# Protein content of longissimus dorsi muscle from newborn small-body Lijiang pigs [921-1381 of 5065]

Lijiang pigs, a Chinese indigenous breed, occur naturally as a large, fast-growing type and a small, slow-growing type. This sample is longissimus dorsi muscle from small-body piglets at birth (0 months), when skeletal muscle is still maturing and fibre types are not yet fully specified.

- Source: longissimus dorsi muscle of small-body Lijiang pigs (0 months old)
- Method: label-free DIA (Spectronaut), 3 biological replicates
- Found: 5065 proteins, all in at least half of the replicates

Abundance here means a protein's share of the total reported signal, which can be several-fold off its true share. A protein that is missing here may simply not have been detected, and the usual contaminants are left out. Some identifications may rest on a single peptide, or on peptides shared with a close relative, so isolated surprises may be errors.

MFAP4 (microfibril associated protein 4): 130 ppm; RAP1A (RAP1A, member of RAS onco family): 130 ppm; VAPB (VAMP associated protein B and C): 130 ppm; CALD1 (caldesmon 1): 130 ppm; PPA1 (inorganic pyrophosphatase 1): 130 ppm; SF3B3 (splicing factor 3b subunit 3): 130 ppm; PPID (peptidylprolyl isomerase D): 130 ppm; ENSSSCP00000003528.2 (myeloid associated differentiation marker): 130 ppm; DNAJA2 (DnaJ heat shock protein family (Hsp40) member A2): 130 ppm; DDX24 (DEAD-box helicase 24): 130 ppm; ATP1B4 (Protein ATP1B4): 130 ppm; AGT (angiotensinogen): 130 ppm; BACH2 (BTB domain and CNC homolog 2): 130 ppm; MYO1C (myosin IC): 130 ppm; MRI1 (methylthioribose-1-phosphate isomerase 1): 130 ppm; PSMB4 (proteasome 20S subunit beta 4): 120 ppm; EIF4A3 (Eukaryotic initiation factor 4A-III): 120 ppm; PRX (periaxin): 120 ppm; PSMB7 (Proteasome subunit beta type-7): 120 ppm.
ACOT9 (acyl-CoA thioesterase 9): 120 ppm; SLC16A3 (solute carrier family 16 member 3): 120 ppm; PSMD2 (proteasome 26S subunit ubiquitin receptor, non-ATPase 2): 120 ppm; ENSSSCP00000014453.3 (RAB11B, member RAS onco family): 120 ppm; PSMD7 (proteasome 26S subunit, non-ATPase 7): 120 ppm; ACAD8 (acyl-CoA dehydrogenase family member 8): 120 ppm; C3 (complement C3): 120 ppm; TXNL1 (thioredoxin like 1): 120 ppm; MRPS27 (mitochondrial ribosomal protein S27): 120 ppm; A2M (alpha-2-macroglobulin): 120 ppm; FARSA (phenylalanyl-tRNA synthetase subunit alpha): 120 ppm; RPL35A (ribosomal protein L35a): 120 ppm; SRSF7 (serine and arginine rich splicing factor 7): 120 ppm; RPL28 (ribosomal protein L28): 120 ppm; DCTN2 (Dynactin subunit 2): 120 ppm; NSFL1C (NSFL1 cofactor): 120 ppm; HMGA1 (high mobility group AT-hook 1): 120 ppm; MRPL40 (mitochondrial ribosomal protein L40): 120 ppm; LYPLA1 (lysophospholipase 1): 120 ppm.
TM7SF2 (transmembrane 7 superfamily member 2): 120 ppm; PCCA (propionyl-CoA carboxylase subunit alpha): 120 ppm; IFRD1 (Interferon-related developmental regulator 1): 120 ppm; ITGA7 (integrin subunit alpha 7): 120 ppm; FHOD1 (formin homology 2 domain containing 1): 120 ppm; ATP1A1 (ATPase Na+/K+ transporting subunit alpha 1): 120 ppm; ARF4 (ADP ribosylation factor 4): 120 ppm; ENSSSCP00000079760.1: 120 ppm; SCRN2 (secernin 2): 120 ppm; IVD (isovaleryl-CoA dehydrogenase): 120 ppm; EIF3B (eukaryotic translation initiation factor 3 subunit B): 120 ppm; NFIB (nuclear factor I B): 120 ppm; PPIF (peptidylprolyl isomerase F): 120 ppm; PPP4R4 (protein phosphatase 4 regulatory subunit 4): 120 ppm; ENSSSCP00000069734.1 (prothymosin alpha): 120 ppm; CHCHD2 (coiled-coil-helix-coiled-coil-helix domain containing 2): 120 ppm; CCT5 (chaperonin containing TCP1 subunit 5): 120 ppm; GHITM (growth hormone inducible transmembrane protein): 120 ppm; C19orf12 (chromosome 6 C19orf12 homolog): 120 ppm.
FBP2 (fructose-bisphosphatase 2): 120 ppm; EMD (emerin): 120 ppm; CRKL (CRK like proto-onco, adaptor protein): 120 ppm; DYNC1I2 (dynein cytoplasmic 1 intermediate chain 2): 120 ppm; PSME1 (proteasome activator subunit 1): 120 ppm; PPP1R7 (protein phosphatase 1 regulatory subunit 7): 120 ppm; ENSSSCP00000026498.2: 120 ppm; DDX3X (DEAD-box helicase 3 X-linked): 120 ppm; LNPK (lunapark, ER junction formation factor): 120 ppm; MIF (Macrophage migration inhibitory factor): 120 ppm; FAM162A (family with sequence similarity 162 member A): 120 ppm; ABHD11 (abhydrolase domain containing 11): 120 ppm; SMTNL2 (smoothelin like 2): 120 ppm; ITGA9 (integrin subunit alpha 9): 120 ppm; PSMA2 (proteasome 20S subunit alpha 2): 120 ppm; PSMD4 (proteasome 26S subunit ubiquitin receptor, non-ATPase 4): 120 ppm; GARS1 (glycyl-tRNA synthetase 1): 120 ppm; COPG1 (COPI coat complex subunit gamma 1): 120 ppm; ENSSSCP00000036172.2: 120 ppm.
TMED10 (transmembrane p24 trafficking protein 10): 120 ppm; ANXA1 (annexin A1): 120 ppm; LRRC20 (leucine rich repeat containing 20): 110 ppm; ENSSSCP00000006990.4 (tropomyosin 3): 110 ppm; DYNLRB2 (dynein light chain roadblock-type 2): 110 ppm; ENSSSCP00000031254.2: 110 ppm; MPI (mannose phosphate isomerase): 110 ppm; GMFB (glia maturation factor beta): 110 ppm; TMOD2 (tropomodulin 2): 110 ppm; ATOX1: 110 ppm; AHCY (adenosylhomocysteinase): 110 ppm; PFDN1 (prefoldin subunit 1): 110 ppm; MTAP (methylthioadenosine phosphorylase): 110 ppm; PCCB (Propionyl-CoA carboxylase beta chain, mitochondrial): 110 ppm; RBX1 (ring-box 1): 110 ppm; PHKA2 (phosphorylase kinase regulatory subunit alpha 2): 110 ppm; PLN (Phospholamban): 110 ppm; LSM3 (LSM3 homolog, U6 small nuclear RNA and mRNA degradation associated): 110 ppm; PFDN6 (prefoldin subunit 6): 110 ppm.
ENSSSCP00000057134.1 (nipsnap homolog 3A): 110 ppm; SUGT1 (SGT1 homolog, MIS12 kinetochore complex assembly cochaperone): 110 ppm; NME1 (NME/NM23 nucleoside diphosphate kinase 1): 110 ppm; CAMK2A (calcium/calmodulin dependent protein kinase II alpha): 110 ppm; PSPC1 (paraspeckle component 1): 110 ppm; PPM1B (protein phosphatase, Mg2+/Mn2+ dependent 1B): 110 ppm; TUBB6 (tubulin beta 6 class V): 110 ppm; NEXN (nexilin F-actin binding protein): 110 ppm; TOMM40 (translocase of outer mitochondrial membrane 40): 110 ppm; XIRP2 (xin actin binding repeat containing 2): 110 ppm; APOC3 (Apolipoprotein C-III): 110 ppm; RAB21 (RAB21, member RAS oncogene family): 110 ppm; RAB6A (RAB6A, member RAS onco family): 110 ppm; ENSSSCP00000078740.1: 110 ppm; PPP3R1 (protein phosphatase 3 regulatory subunit B, alpha): 110 ppm; IMPDH2 (glutamine rich 1): 110 ppm; CFB (Complement factor B): 110 ppm; R3HDM2 (R3H domain containing 2): 110 ppm; VPS29 (VPS29 retromer complex component): 110 ppm.
AFP (Alpha-fetoprotein): 110 ppm; VPS35 (VPS35 retromer complex component): 110 ppm; LMOD3 (leiomodin 3): 110 ppm; UBE2D2 (ubiquitin conju): 110 ppm; ENSSSCP00000078606.1 (eukaryotic translation initiation factor 3 subunit I): 110 ppm; ENSSSCP00000055114.1: 110 ppm; TOMM70 (translocase of outer mitochondrial membrane 70): 110 ppm; COMP (cartilage oligomeric matrix protein): 110 ppm; OLA1 (Obg like ATPase 1): 110 ppm; OTUD4 (OTU deubiquitinase 4): 110 ppm; SUN2 (Sad1 and UNC84 domain containing 2): 110 ppm; USP14 (ubiquitin specific peptidase 14): 110 ppm; COPS4 (COP9 signalosome complex subunit 4): 110 ppm; KCTD12 (potassium channel tetramerization domain containing 12): 110 ppm; ATAD3A (ATPase family AAA domain containing 3A): 110 ppm; STIM1 (stromal interaction molecule 1): 110 ppm; CLEC3B (C-type lectin domain family 3 member B): 110 ppm; PGM2L1 (phosphoglucomutase 2 like 1): 110 ppm; CAPNS1 (calpain small subunit 1): 100 ppm.
LANCL1 (LanC like 1): 100 ppm; ISOC1 (isochorismatase domain containing 1): 100 ppm; HSD17B4 (hydroxysteroid 17-beta dehydrogenase 4): 100 ppm; PPP1CA (protein phosphatase 1 catalytic subunit alpha): 100 ppm; ZYX (zyxin): 100 ppm; NUDC (nuclear distribution C, dynein complex regulator): 100 ppm; ENSSSCP00000035155.2: 100 ppm; RCN3 (reticulocalbin 3): 100 ppm; ENSSSCP00000057274.1: 100 ppm; PRPH (peripherin): 100 ppm; NFIX (nuclear factor I X): 100 ppm; AHCYL2 (adenosylhomocysteinase like 2): 100 ppm; SNRPE (small nuclear ribonucleoprotein polypeptide E): 100 ppm; MAD1L1 (mitotic arrest deficient 1 like 1): 100 ppm; MACROH2A1 (macroH2A.1 histone): 100 ppm; NME3 (NME/NM23 nucleoside diphosphate kinase 3): 100 ppm; PMPCA (peptidase, mitochondrial processing subunit alpha): 100 ppm; SDHC (Succinate dehydrogenase cytochrome b560 subunit, mitochondrial): 100 ppm; NIT2 (nitrilase family member 2): 100 ppm.
MACROH2A2 (macroH2A.2 histone): 100 ppm; ANP32B (acidic nuclear phosphoprotein 32 family member B): 100 ppm; CAMK2D (calcium/calmodulin dependent protein kinase II delta): 100 ppm; GANAB (glucosidase II alpha subunit): 100 ppm; CAND1 (cullin associated and neddylation dissociated 1): 100 ppm; RPS28 (Small ribosomal subunit protein eS28): 100 ppm; CLYBL (citramalyl-CoA lyase): 100 ppm; SHMT2 (serine hydroxymethyltransferase 2): 100 ppm; ARPP19 (cAMP-regulated phosphoprotein 19): 100 ppm; NUMA1 (nuclear mitotic apparatus protein 1): 100 ppm; IPO7 (importin 7): 100 ppm; EIF3F (eukaryotic translation initiation factor 3 subunit F): 100 ppm; TIMM44 (translocase of inner mitochondrial membrane 44): 100 ppm; HNRNPR (heteroous nuclear ribonucleoprotein R): 100 ppm; ENSSSCP00000031744.1: 100 ppm; S100A1 (S100 calcium binding protein A1): 100 ppm; IST1 (IST1 factor associated with ESCRT-III): 99 ppm; TLN1 (talin 1): 99 ppm; SNX3 (sorting nexin 3): 99 ppm.
PFDN5 (MYG1 exonuclease): 99 ppm; ENSSSCP00000000667.2 (mago homolog B, exon junction complex subunit): 99 ppm; CTSD (cathepsin D): 99 ppm; DCTN1 (Dynactin subunit 1): 99 ppm; MAPK3 (mitogen-activated protein kinase 3): 99 ppm; LGALSL (galectin like): 99 ppm; LNPEP (leucyl and cystinyl aminopeptidase): 99 ppm; PSMC4 (proteasome 26S subunit, ATPase 4): 98 ppm; RBM20 (RNA binding motif protein 20): 98 ppm; F2 (coagulation factor II, thrombin): 98 ppm; FAU (synoviolin 1): 98 ppm; DNM1L (dynamin 1 like): 98 ppm; HRC (histidine rich calcium binding protein): 97 ppm; ANXA11 (annexin A11): 97 ppm; ENSSSCP00000080599.1: 97 ppm; CRYZ (crystallin zeta): 97 ppm; UBE2M (ubiquitin conjugating enzyme E2 M): 96 ppm; GFUS (GDP-L-fucose synthase): 96 ppm; ENSSSCP00000031940.3: 96 ppm.
CAB39 (calcium binding protein 39): 96 ppm; KARS1 (lysyl-tRNA synthetase 1): 96 ppm; ENSSSCP00000054681.3 (vesicle associated membrane protein 3): 96 ppm; SORBS1 (sorbin and SH3 domain containing 1): 96 ppm; HRAS (HRas proto-onco, GTPase): 96 ppm; SERPIND1 (serpin family D member 1): 95 ppm; MT-ND2 (NADH-ubiquinone oxidoreductase chain 2): 95 ppm; ALPK3 (alpha kinase 3): 95 ppm; LMOD2 (leiomodin 2): 95 ppm; RPS14 (ribosomal protein S14): 95 ppm; ENSSSCP00000063945.1 (protein phosphatase 1 regulatory inhibitor subunit 1A): 95 ppm; ENSSSCP00000076662.1 (late endosomal/lysosomal adaptor, MAPK and MTOR activator 4): 94 ppm; TRIM55 (tripartite motif containing 55): 94 ppm; IPO5 (importin 5): 94 ppm; NAPA (NSF attachment protein alpha): 94 ppm; SBDS (SBDS ribosome maturation factor): 94 ppm; TIMM8A (translocase of inner mitochondrial membrane 8A): 94 ppm; SEPTIN11 (septin 11): 94 ppm; UBE2V1 (ubiquitin conjugating enzyme E2 V1): 94 ppm.
PALLD (palladin, cytoskeletal associated protein): 94 ppm; PTPA (protein phosphatase 2 phosphatase activator): 94 ppm; HCFC1 (host cell factor C1): 94 ppm; VTN (vitronectin): 93 ppm; NUTF2 (nuclear transport factor 2): 93 ppm; ENSSSCP00000029022.2: 93 ppm; NDUFB7 (NADH:ubiquinone oxidoreductase subunit B7): 93 ppm; EIF3E (eukaryotic translation initiation factor 3 subunit E): 93 ppm; EIF3G (eukaryotic translation initiation factor 3 subunit G): 93 ppm; VPS26A (VPS26, retromer complex component A): 93 ppm; COPB1 (COPI coat complex subunit beta 1): 93 ppm; PSMD13 (proteasome 26S subunit, non-ATPase 13): 92 ppm; PEPD (peptidase D): 92 ppm; ENSSSCP00000010750.4: 92 ppm; DHDH (Trans-1,2-dihydrobenzene-1,2-diol dehydrogenase): 92 ppm; CTTN (cortactin): 92 ppm; COQ5 (coenzyme Q5, methyltransferase): 92 ppm; FGG (fibrinogen gamma chain): 92 ppm; PPP3CB (protein phosphatase 3 catalytic subunit beta): 92 ppm.
PIN1 (peptidylprolyl cis/trans isomerase, NIMA-interacting 1): 92 ppm; PECAM1 (platelet and endothelial cell adhesion molecule 1): 92 ppm; GET3 (guided entry of tail-anchored proteins factor 3, ATPase): 92 ppm; APMAP (adipocyte plasma membrane associated protein): 91 ppm; NDUFB1 (NADH:ubiquinone oxidoreductase subunit B1): 91 ppm; BZW2 (basic leucine zipper and W2 domains 2): 91 ppm; FKBP4 (FKBP prolyl isomerase 4): 91 ppm; PLIN2 (perilipin 2): 91 ppm; PCNP (PEST proteolytic signal containing nuclear protein): 91 ppm; TUBA1A (tubulin alpha 1a): 91 ppm; COX7A2L (cytochrome c oxidase subunit 7A2 like): 91 ppm; EFHD2 (EF-hand domain family member D2): 90 ppm; PPP2R2A (Serine/threonine-protein phosphatase 2A 55 kDa regulatory subunit B alpha isoform): 90 ppm; HPRT1 (Hypoxanthine-guanine phosphoribosyltransferase): 90 ppm; ANKRD31 (ankyrin repeat domain 31): 90 ppm; RRAS (RAS related): 90 ppm; GDI1 (GDP dissociation inhibitor 1): 90 ppm; SLC6A15 (solute carrier family 6 member 15): 90 ppm; ENSSSCP00000080759.1: 90 ppm.
EIF4B (eukaryotic translation initiation factor 4B): 89 ppm; PTGES3L (prostaglandin E synthase 3 like): 89 ppm; PPP1R12B (protein phosphatase 1 regulatory subunit 12B): 89 ppm; MARCKS (myristoylated alanine rich protein kinase C substrate): 89 ppm; ERLIN2 (ER lipid raft associated 2): 89 ppm; APOA4 (apolipoprotein A4): 89 ppm; CORO1B (coronin 1B): 89 ppm; PSMD1 (proteasome 26S subunit, non-ATPase 1): 89 ppm; RPL26 (ribosomal protein L26): 89 ppm; DNAJA4 (DnaJ heat shock protein family (Hsp40) member A4): 89 ppm; MAPK1 (mitogen-activated protein kinase 1): 89 ppm; RCN2 (reticulocalbin 2): 89 ppm; RCC1L (RCC1 like): 89 ppm; SH3BGRL3 (SH3 domain binding glutamate rich protein like 3): 89 ppm; GPD1L (glycerol-3-phosphate dehydrogenase 1 like): 89 ppm; ENSSSCP00000027828.2: 89 ppm; NQO2 (N-ribosyldihydronicotinamide:quinone reductase 2): 88 ppm; ENSSSCP00000000313.5 (protein phosphatase 1 regulatory inhibitor subunit 1A): 88 ppm; PSMB2 (proteasome 20S subunit beta 2): 88 ppm.
H1-10 (H1.10 linker histone): 88 ppm; COA3 (cytochrome c oxidase assembly factor 3): 88 ppm; LUC7L3 (LUC7 like 3 pre-mRNA splicing factor): 88 ppm; PABPC1 (poly(A) binding protein cytoplasmic 1): 87 ppm; CYB5A (Cytochrome b5): 87 ppm; DDT: 87 ppm; RPL29 (Large ribosomal subunit protein eL29): 87 ppm; ENSSSCP00000027325.2: 87 ppm; ACTR1A (actin related protein 1A): 87 ppm; H2AX (H2A.X variant histone): 86 ppm; ENSSSCP00000035066.2 (RNA binding motif protein 24): 86 ppm; ENSSSCP00000048496.1: 86 ppm; IARS2 (isoleucyl-tRNA synthetase 2, mitochondrial): 86 ppm; COQ6 (coenzyme Q6, monooxygenase): 86 ppm; RUVBL2 (RuvB like AAA ATPase 2): 86 ppm; ENSSSCP00000075096.1: 86 ppm; ENSSSCP00000010888.3: 86 ppm; P4HA1 (prolyl 4-hydroxylase subunit alpha 1): 86 ppm; PRDX5 (peroxiredoxin 5): 86 ppm.
ARPC2 (actin related protein 2/3 complex subunit 2): 86 ppm; ITIH1 (inter-alpha-trypsin inhibitor heavy chain 1): 86 ppm; CAPZA1 (capping actin protein of muscle Z-line subunit alpha 1): 86 ppm; PGLS (6-phosphogluconolactonase): 86 ppm; ARCN1 (archain 1): 86 ppm; MT-ND5 (NADH-ubiquinone oxidoreductase chain 5): 85 ppm; HSPB7 (heat shock protein family B (small) member 7): 85 ppm; YARS1 (tyrosyl-tRNA synthetase 1): 85 ppm; PROB1 (proline rich basic protein 1): 85 ppm; MLEC (malectin): 85 ppm; PSMA3 (proteasome 20S subunit alpha 3): 85 ppm; CAMK2G (calcium/calmodulin dependent protein kinase II gamma): 85 ppm; DEF6 (DEF6 guanine nucleotide exchange factor): 85 ppm; MYBBP1A (MYB binding protein 1a): 84 ppm; NAMPT (Nicotinamide phosphoribosyltransferase): 84 ppm; CARNS1 (carnosine synthase 1): 84 ppm; VBP1 (VHL binding protein 1): 84 ppm; DNM2 (dynamin 2): 84 ppm; OCIAD1 (OCIA domain containing 1): 84 ppm.
COQ3 (coenzyme Q3, methyltransferase): 84 ppm; PHKA1 (phosphorylase kinase regulatory subunit alpha 1): 84 ppm; API5 (apoptosis inhibitor 5): 84 ppm; ENSSSCP00000040937.2 (dynein light chain roadblock-type 1): 83 ppm; NUCKS1 (nuclear casein kinase and cyclin dependent kinase substrate 1): 83 ppm; PSMD14 (proteasome 26S subunit, non-ATPase 14): 83 ppm; SERHL2 (serine hydrolase like 2): 83 ppm; APEH (acylaminoacyl-peptide hydrolase): 83 ppm; HP1BP3 (heterochromatin protein 1 binding protein 3): 83 ppm; ENSSSCP00000013880.3 (reticulon 3): 83 ppm; SF1 (splicing factor 1): 83 ppm; SEC61G (SEC61 translocon subunit gamma): 83 ppm; AMBP (alpha-1-microglobulin/bikunin): 82 ppm; SYNCRIP (synaptotagmin binding cytoplasmic RNA interacting protein): 82 ppm; TARS1 (threonyl-tRNA synthetase 1): 82 ppm; PSMD9 (proteasome 26S subunit, non-ATPase 9): 82 ppm; TWF2 (twinfilin actin binding protein 2): 82 ppm; RNMT (RNA guanine-7 methyltransferase): 82 ppm; SEPTIN7 (septin 7): 82 ppm.
AGPAT5 (1-acylglycerol-3-phosphate O-acyltransferase 5): 82 ppm; GSPT1 (G1 to S phase transition 1): 82 ppm; ENSSSCP00000020417.1: 82 ppm; ENSSSCP00000071910.1: 82 ppm; SETD7 (SET domain containing 7, histone lysine methyltransferase): 82 ppm; KLHL31 (kelch like family member 31): 82 ppm; BDH2 (3-hydroxybutyrate dehydrogenase 2): 82 ppm; COL11A1 (collagen type XI alpha 1 chain): 81 ppm; BLMH (bleomycin hydrolase): 81 ppm; FBLN1 (fibulin 1): 81 ppm; CUL5 (cullin 5): 81 ppm; SERPINF2 (serpin family F member 2): 81 ppm; ENSSSCP00000056360.2: 81 ppm; FKBP2 (FKBP prolyl isomerase 2): 81 ppm; CLUH (clustered mitochondria homolog): 81 ppm; CMBL (carboxymethylenebutenolidase homolog): 81 ppm; TFAM (Transcription factor A, mitochondrial): 81 ppm; MAP2K3 (mitogen-activated protein kinase kinase 3): 80 ppm; ATIC (5-aminoimidazole-4-carboxamide ribonucleotide formyltransferase/IMP cyclohydrolase): 80 ppm.
COL18A1 (collagen type XVIII alpha 1 chain): 80 ppm; PPA2 (inorganic pyrophosphatase 2): 80 ppm; PRPS1 (phosphoribosyl pyrophosphate synthetase 1): 80 ppm; PABPN1 (poly(A) binding protein nuclear 1): 80 ppm; CCDC87 (coiled-coil domain containing 87): 80 ppm; ENSSSCP00000048224.2: 80 ppm; HRG (histidine rich glycoprotein): 80 ppm; NHLRC2 (NHL repeat containing 2): 80 ppm; RPL22 (Large ribosomal subunit protein eL22): 80 ppm; TPM2 (tropomyosin 2): 80 ppm; COL4A2 (collagen type IV alpha 2 chain): 80 ppm; ENSSSCP00000013250.3 (SH3 domain binding glutamate rich protein like): 80 ppm; PRKAA2 (5'-AMP-activated protein kinase catalytic subunit alpha-2): 80 ppm; COPS2 (COP9 signalosome subunit 2): 80 ppm; PAK2 (p21 (RAC1) activated kinase 2): 80 ppm; ACTR1B (actin related protein 1B): 79 ppm; MSRB3 (methionine sulfoxide reductase B3): 79 ppm; LSM7 (LSM7 homolog, U6 small nuclear RNA and mRNA degradation associated): 79 ppm; GNG10 (G protein subunit gamma 10): 79 ppm.
PYCR1 (pyrroline-5-carboxylate reductase 1): 79 ppm; ENSSSCP00000021825.3: 79 ppm; CTSB (Cathepsin B): 79 ppm; UFM1 (ubiquitin fold modifier 1): 79 ppm; ARL8A (ADP ribosylation factor like GTPase 8A): 78 ppm; LMAN1 (lectin, mannose binding 1): 78 ppm; ANXA7 (annexin A7): 78 ppm; CD44 (CD44 molecule): 78 ppm; ADD3 (adducin 3): 78 ppm; DHRS7C (dehydrogenase/reductase 7C): 78 ppm; NAXD (NAD(P)HX dehydratase): 78 ppm; CSDE1 (cold shock domain containing E1): 78 ppm; ENSSSCP00000041779.2: 78 ppm; DYNLL1 (dynein light chain LC8-type 1): 78 ppm; PRKAG1 (protein kinase AMP-activated non-catalytic subunit gamma 1): 78 ppm; ENSSSCP00000018556.4: 77 ppm; TPD52L2 (TPD52 like 2): 77 ppm; EIF4E (eukaryotic translation initiation factor 4E): 77 ppm; TMX1 (thioredoxin related transmembrane protein 1): 77 ppm.
RPS27L (ribosomal protein S27 like): 77 ppm; GYG1 (glycogenin 1): 77 ppm; NARS1 (asparaginyl-tRNA synthetase 1): 77 ppm; AHCYL1 (adenosylhomocysteinase like 1): 77 ppm; RMDN1 (regulator of microtubule dynamics 1): 77 ppm; SEC22B (SEC22 homolog B, vesicle trafficking protein): 77 ppm; CEP290 (centrosomal protein 290): 77 ppm; PPP2R1B (protein phosphatase 2 scaffold subunit Abeta): 77 ppm; YBX3 (Y-box binding protein 3): 77 ppm; GLRX5 (glutaredoxin 5): 77 ppm; CLU (clusterin): 77 ppm; ATP2B1 (ATPase plasma membrane Ca2+ transporting 1): 77 ppm; LRRC57 (leucine rich repeat containing 57): 77 ppm; ENSSSCP00000038357.3: 77 ppm; SEC61A2 (SEC61 translocon subunit alpha 2): 77 ppm; NANS (N-acetylneuraminate synthase): 76 ppm; ALDH1A1 (aldehyde dehydrogenase 1 family member A1): 76 ppm; STMN1 (Stathmin): 76 ppm; UBAC1 (UBA domain containing 1): 76 ppm.
ENSSSCP00000045131.3 (LIM domain binding 3): 76 ppm; SGTA (small glutamine rich tetratricopeptide repeat co-chaperone alpha): 76 ppm; TNC (tenascin C): 76 ppm; EPHX1 (epoxide hydrolase 1): 76 ppm; ENSSSCP00000067472.1 (trans-2,3-enoyl-CoA reductase): 76 ppm; SEPHS1 (selenophosphate synthetase 1): 76 ppm; EIF4G2 (eukaryotic translation initiation factor 4 gamma 2): 76 ppm; KIF5B (kinesin family member 5B): 76 ppm; NEDD8 (NEDD8 ubiquitin like modifier): 76 ppm; AIMP1 (aminoacyl tRNA synthetase complex interacting multifunctional protein 1): 76 ppm; KHDRBS1 (KH RNA binding domain containing, signal transduction associated 1): 75 ppm; FITM1 (fat storage inducing transmembrane protein 1): 75 ppm; PREP (Prolyl endopeptidase): 75 ppm; PRR33 (proline rich 33): 75 ppm; PSMB3 (proteasome 20S subunit beta 3): 75 ppm; AKAP1 (A-kinase anchoring protein 1): 75 ppm; CLIP1 (CAP-Gly domain containing linker protein 1): 75 ppm; EIF3H (eukaryotic translation initiation factor 3 subunit H): 75 ppm; PAK1 (p21 (RAC1) activated kinase 1): 75 ppm.
PSMD5 (proteasome 26S subunit, non-ATPase 5): 75 ppm; MT-CO1 (Cytochrome c oxidase subunit 1): 75 ppm; ENSSSCP00000050393.2: 75 ppm; LMO7 (LIM domain 7): 75 ppm; TBCB (tubulin folding cofactor B): 75 ppm; ENSSSCP00000015958.5: 75 ppm; MTPN (myotrophin): 75 ppm; NPG3 (protegrin 3): 75 ppm; RCSD1 (RCSD domain containing 1): 75 ppm; CZIB (CXXC motif containing zinc binding protein): 74 ppm; UBE2K (ubiquitin conjugating enzyme E2 K): 74 ppm; ENSSSCP00000041317.1 (small nuclear ribonucleoprotein polypeptide B2): 74 ppm; ISOC2 (isochorismatase domain containing 2): 74 ppm; G3BP1 (G3BP stress granule assembly factor 1): 74 ppm; TRAP1 (TNF receptor associated protein 1): 74 ppm; SGCB (sarcoglycan beta): 74 ppm; COPE (COPI coat complex subunit epsilon): 74 ppm; TRIM28 (tripartite motif containing 28): 73 ppm; CAPRIN1 (cell cycle associated protein 1): 73 ppm.
UBE3A (ubiquitin protein ligase E3A): 73 ppm; AFDN (afadin, adherens junction formation factor): 73 ppm; KYAT1 (kynurenine aminotransferase 1): 73 ppm; FKBP5 (FKBP prolyl isomerase 5): 73 ppm; DDX19A (DEAD-box helicase 19A): 73 ppm; UCHL3 (ubiquitin C-terminal hydrolase L3): 73 ppm; SURF1 (SURF1 cytochrome c oxidase assembly factor): 73 ppm; UBE2G1 (ubiquitin conjugating enzyme E2 G1): 73 ppm; CNN3 (calponin 3): 73 ppm; TBCA (tubulin folding cofactor A): 73 ppm; C1QB (complement C1q B chain): 73 ppm; ENSA (endosulfine alpha): 72 ppm; FECH (ferrochelatase): 72 ppm; PLGRKT (plasminogen receptor with a C-terminal lysine): 72 ppm; CILP2 (cartilage intermediate layer protein 2): 71 ppm; ENDOD1 (endonuclease domain containing 1): 71 ppm; GCDH (glutaryl-CoA dehydrogenase): 71 ppm; PSMD12 (proteasome 26S subunit, non-ATPase 12): 71 ppm; GPS1 (G protein pathway suppressor 1): 71 ppm.
POLR2F (RNA polymerase II, I and III subunit F): 71 ppm; VAMP5 (vesicle associated membrane protein 5): 71 ppm; TIMM50 (translocase of inner mitochondrial membrane 50): 70 ppm; NUCB1 (nucleobindin 1): 70 ppm; SRSF2 (Serine/arginine-rich splicing factor 2): 70 ppm.